Title: Tc00.1047053511807.250 (Uncharacterized protein) in Trypanosoma cruzi

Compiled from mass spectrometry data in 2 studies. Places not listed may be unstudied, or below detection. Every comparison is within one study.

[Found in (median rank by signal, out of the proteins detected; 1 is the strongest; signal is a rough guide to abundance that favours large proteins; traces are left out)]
trypomastigotes  rank 190 of 3400 (1 study)
amastigotes  rank 220 of 4700 (1 study)
epimastigotes  rank 660 of 7500 (1 study)
cultured cells  rank 980 of 1900 (1 study)